Title: Homo sapiens Mitochondrial fission process protein 1 (MTFP1) (entries 1 to 169 of 339)

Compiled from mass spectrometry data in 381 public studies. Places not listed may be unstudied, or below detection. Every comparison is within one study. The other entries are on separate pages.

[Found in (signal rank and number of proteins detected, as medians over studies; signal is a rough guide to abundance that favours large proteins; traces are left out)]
• HCT-15 cells: no. 410 of 5400 (1 study)
• jejunal enteroids: no. 530 of 6700 (1 study)
• cardiac organoids: no. 530 of 3400 (1 study)
• SW1463 cells: no. 1400 of 8600 (1 study)
• jejunal enterocytes: no. 1300 of 6200 (1 study)
• Merkel cell carcinoma xenograft tumor (Homo sapiens with Mus musculus): no. 1800 of 11000 (1 study)
• Flp-In T-REx 293 cells: no. 1700 of 8300 (1 study)
• BE(2)-C cells: no. 1700 of 7400 (1 study)
• CD4+ T cells: no. 1800 of 7700 (2 studies, 480 to 3100)
• CD4+ CAR-T cells: no. 1500 of 5100 (1 study)
• jejunal mucosa: no. 1700 of 6400 (1 study)
• SK-BR-3 cells: no. 1200 of 3200 (1 study)
• diffuse intrinsic pontine glioma cells: no. 1400 of 3800 (1 study)
• KM12C cells: no. 1900 of 6800 (1 study)
• colon cancer cells: no. 1800 of 6100 (1 study)
• LPS141 cells: no. 1900 of 6600 (1 study)
• interventricular septum: no. 1800 of 5400 (1 study)
• HAP1 cells: no. 2100 of 7100 (7 studies, 1600 to 4500)
• kidney: no. 2000 of 6400 (1 study)
• blastocyst: no. 2000 of 5800 (1 study)
• MOLM-13 cells: no. 2100 of 6600 (2 studies, 1300 to 2900)
• CD8+ T cells: no. 1400 of 2900 (1 study)
• CD8+ CAR-T cells: no. 2100 of 6400 (1 study)
• HepG2 cells: no. 2400 of 7900 (8 studies, middle half 2000 to 3100)
• prostate cancer organoids: no. 2200 of 7100 (1 study)
• DU145 cells: no. 2100 of 6000 (1 study)
• leukemic stem/progenitor cells: no. 2400 of 7800 (1 study)
• KM12SM cells: no. 2300 of 6700 (1 study)
• bile duct: no. 1900 of 4600 (1 study)
• intestinal organoid monolayers (Homo sapiens with microbial community): no. 2200 of 6300 (1 study)
• skeletal muscle: no. 1800 of 4200 (3 studies, 1600 to 3200)
• myocardium: no. 1500 of 2800 (1 study)
• LS174T cells: no. 2200 of 6000 (1 study)
• trophectoderm-like cells: no. 2600 of 8600 (1 study)
• SNU-387 cells: no. 2300 of 6300 (2 studies, 960 to 3600)
• placenta barrier model: no. 2400 of 7000 (1 study)
• heart: no. 1900 of 4300 (2 studies, 1400 to 2500)
• mobilized peripheral blood CD34+ cells: no. 2700 of 8300 (1 study)
• T cells: no. 2000 of 4400 (3 studies, 1800 to 2300)
• H441 cells: no. 2600 of 7600 (3 studies, 1700 to 2600)
• MEG-01 cells: no. 2600 of 7300 (2 studies)
• heart left ventricle: no. 2300 of 5600 (2 studies, 2000 to 2600)
• left ventricle: no. 2500 of 6200 (3 studies, 2000 to 2900)
• granulosa cells: no. 2200 of 5200 (2 studies, 1600 to 2900)
• 2-cell embryo: no. 2400 of 6100 (1 study)
• iPSC-derived cardioids: no. 2100 of 4600 (1 study)
• A2780 cells: no. 2500 of 6300 (2 studies, 2200 to 2900)
• iPSC-derived midbrain progenitor cells: no. 2600 of 6700 (1 study)
• kidney cortex: no. 2500 of 6200 (1 study)
• liver metastasis: no. 2700 of 7000 (1 study)
• left ventricle myocardium: no. 1700 of 2800 (1 study)
• lung adenocarcinoma cells: no. 2800 of 7100 (2 studies, 2200 to 3300)
• soleus muscle: no. 2000 of 3600 (1 study)
• Calu-3 cells (Homo sapiens with Severe acute respiratory syndrome coronavirus 2): no. 2500 of 5800 (2 studies, 2300 to 2700)
• NCI-H2030 cells: no. 2600 of 6200 (1 study)
• HEK293 cells: no. 2800 of 7100 (23 studies, middle half 2400 to 3500)
• germinal vesicle oocytes: no. 2600 of 6000 (1 study)
• T-REx-293 cells: no. 3200 of 8900 (1 study)
• HEK293T cells: no. 2800 of 7100 (17 studies, middle half 2400 to 3400)
• 22Rv1 cells: no. 2700 of 6300 (4 studies, 1300 to 3500)
• HL-60 cells: no. 2300 of 4600 (2 studies)
• iPSC-derived cardiomyocytes: no. 2700 of 6300 (2 studies, 2000 to 3400)
• 3D bone model: no. 2000 of 3300 (1 study)
• SF188 cells: no. 1800 of 2800 (1 study)
• cultured adipocytes: no. 2600 of 6000 (1 study)
• JHOC-5 cells: no. 2900 of 6900 (2 studies, 2800 to 2900)
• pluripotent stem cells: no. 2600 of 5600 (1 study)
• pheochromocytoma cells: no. 2100 of 3600 (1 study)
• OV231 cells: no. 2900 of 7200 (1 study)
• Huh7 cells: no. 3000 of 7400 (9 studies, middle half 2700 to 4100)
• HCT116 cells: no. 2900 of 7200 (9 studies, middle half 2500 to 3300)
• HEL cells: no. 2600 of 5500 (1 study)
• cerebral organoids: no. 3000 of 7200 (4 studies, 2600 to 4000)
• AC16 cells: no. 2800 of 6500 (2 studies, 2800 to 2900)
• HEK293A cells: no. 2300 of 4400 (1 study)
• PSN1 cells: no. 3300 of 8900 (1 study)
• ChiPS4 cells: no. 2200 of 3900 (1 study)
• PeTa cells: no. 2200 of 3700 (1 study)
• Ramos cells: no. 3000 of 6700 (2 studies, 2900 to 3200)
• K562 cells: no. 3100 of 7000 (9 studies, middle half 2400 to 3400)
• proximal tubular epithelial cells: no. 3000 of 6400 (1 study)
• LNCaP cells: no. 3100 of 6600 (3 studies, 1800 to 5100)
• iPSC-derived cardiomyocyte differentiation culture: no. 2500 of 4400 (1 study)
• NB1 cells: no. 3500 of 8300 (2 studies, 2500 to 4500)
• rectal cancer: no. 2400 of 4000 (1 study)
• MCF7 cells: no. 3300 of 7000 (6 studies, 1500 to 4000)
• PC-3 cells: no. 3100 of 6400 (3 studies, 2700 to 4200)
• stem cell-derived cerebral organoids: no. 2900 of 5600 (1 study)
• iPSC-derived cardiac cells: no. 3200 of 6800 (1 study)
• HMy2.C1R cells: no. 3400 of 7700 (1 study)
• pancreatic cancer cells: no. 3000 of 5900 (2 studies, 1800 to 4200)
• monocyte-derived macrophages: no. 3000 of 5900 (3 studies, 2700 to 3300)
• SH-SY5Y cells: no. 3700 of 8900 (6 studies, 2800 to 5700)
• induced pluripotent stem cells: no. 3500 of 7800 (11 studies, middle half 2900 to 4100)
• MV4-11 cells: no. 3500 of 8100 (2 studies, 3200 to 3800)
• retinal pigment epithelium: no. 3300 of 7100 (1 study)
• HT-1080 cells: no. 3600 of 8200 (3 studies, 3300 to 4100)
• patient-derived tumoroids: no. 3200 of 6600 (1 study)
• Jurkat cells: no. 3500 of 7500 (5 studies, 3200 to 4500)
• DLD-1 cells: no. 3800 of 8900 (3 studies, 2400 to 5200)
• H460 cells: no. 3200 of 6500 (1 study)
• MIA PaCa-2 cells: no. 3300 of 6900 (4 studies, 1600 to 4600)
• A673 cells: no. 3300 of 6300 (1 study)
• SUM159PT cells: no. 3300 of 6400 (2 studies, 3200 to 3400)
• SW620 cells: no. 3400 of 6800 (3 studies, 3000 to 4400)
• occipital artery: no. 2700 of 4200 (1 study)
• neural stem cells: no. 3900 of 8400 (2 studies, 3200 to 4500)
• N/TERT-1 keratinocytes: no. 3500 of 6900 (1 study)
• IGROV1 cells: no. 3000 of 5200 (1 study)
• KM12 cells: no. 3100 of 5500 (2 studies, 2300 to 4000)
• embryonic stem cells: no. 3600 of 7200 (3 studies, 2700 to 5400)
• AMO-1 cells: no. 3100 of 5300 (1 study)
• CaOV3 cells: no. 3000 of 5000 (1 study)
• GSC456 glioblastoma stem cells: no. 3600 of 7000 (1 study)
• MM.1S cells: no. 3300 of 6100 (2 studies, 3000 to 3700)
• A549 cells: no. 3700 of 7500 (11 studies, middle half 3100 to 4900)
• HepAD38 cells: no. 2900 of 4400 (1 study)
• iPSC-derived macrophages: no. 3500 of 6400 (2 studies, 1900 to 5100)
• Huh7 cells (Homo sapiens with SARS coronavirus): no. 3500 of 6500 (1 study)
• HEK293 Flp-In cells: no. 4000 of 8400 (1 study)
• KURAMOCHI cells: no. 3100 of 5100 (1 study)
• 143B cells: no. 2900 of 4500 (1 study)
• SK-N-BE(2)-C cells: no. 3000 of 4700 (1 study)
• MCF10A cells: no. 3700 of 7200 (3 studies, 3500 to 4700)
• MDA-MB-231 cells: no. 4000 of 8200 (6 studies, 2300 to 5900)
• A431 cells: no. 4000 of 7900 (3 studies, 2400 to 4800)
• THP-1 cells: no. 3000 of 4400 (3 studies, 980 to 3000)
• AML cells: no. 3700 of 6600 (1 study)
• NCI-H1975 cells: no. 4000 of 7900 (1 study)
• colorectal adenoma: no. 3600 of 6300 (2 studies, 3300 to 3900)
• OCI-AML2 cells: no. 3000 of 4400 (1 study)
• prostate cancer cells: no. 4500 of 9600 (1 study)
• OVSAHO cells: no. 3200 of 5000 (1 study)
• liver: no. 3200 of 4800 (4 studies, 2000 to 3300)
• A375 cells: no. 4100 of 8000 (2 studies, 3300 to 5000)
• RKO cells: no. 4000 of 7300 (1 study)
• differentiated neural progenitor cells: no. 3600 of 5900 (1 study)
• colorectal tumor: no. 4200 of 8000 (2 studies, 3600 to 4800)
• U2OS cells: no. 4100 of 7600 (7 studies, 1300 to 4700)
• LX-2 cells: no. 4000 of 7300 (2 studies, 3200 to 4900)
• Burkitt lymphoma tumor: no. 3300 of 4900 (1 study)
• Huh7 cells (Homo sapiens with MERS coronavirus): no. 3900 of 6900 (1 study)
• OPM-2 cells: no. 4300 of 8100 (1 study)
• UM-UC-3 cells: no. 3500 of 5200 (1 study)
• Capan-2 cells: no. 3400 of 4900 (1 study)
• MDA-MB-468 cells: no. 4500 of 8800 (2 studies, 3600 to 5400)
• LP-1 cells: no. 4300 of 8100 (1 study)
• pancreas: no. 3800 of 6200 (1 study)
• HT-29 cells: no. 4600 of 9100 (3 studies, 4100 to 5800)
• RC-K8 cells: no. 4300 of 7800 (1 study)
• brain microvascular endothelial cells: no. 3500 of 5100 (2 studies, 3300 to 3700)
• substantia nigra: no. 3500 of 5200 (1 study)
• iPSC-derived neurons: no. 4400 of 8100 (3 studies, 2900 to 4900)
• A549 cells (Homo sapiens with Influenza A virus): no. 4600 of 8800 (2 studies, 4500 to 4600)
• H1299 cells: no. 4200 of 7500 (2 studies, 4100 to 4400)
• AGS cells: no. 3500 of 5300 (3 studies, 2500 to 4000)
• blood outgrowth endothelial cells: no. 4500 of 8300 (1 study)
• U937 cells: no. 3700 of 5800 (2 studies, 3000 to 4500)
• kidney tubules: no. 3500 of 5000 (1 study)
• NIH:OVCAR-3 cells: no. 3400 of 4900 (1 study)
• SW480 cells: no. 4100 of 6900 (5 studies, 2100 to 4500)
• adrenal gland: no. 4100 of 6900 (2 studies, 3900 to 4300)
• T-ALL cells: no. 4300 of 7500 (1 study)
• BT-549 cells: no. 4200 of 7200 (2 studies, 4100 to 4400)
• OVCAR-3 cells: no. 4600 of 8700 (2 studies, 4500 to 4800)
• breast tumor: no. 3800 of 5700 (2 studies, 3000 to 4500)
• embryoid bodies: no. 4300 of 7200 (1 study)
• tumor pericytes: no. 3800 of 5600 (1 study)
• A549-hACE2 cells: no. 4100 of 6700 (1 study)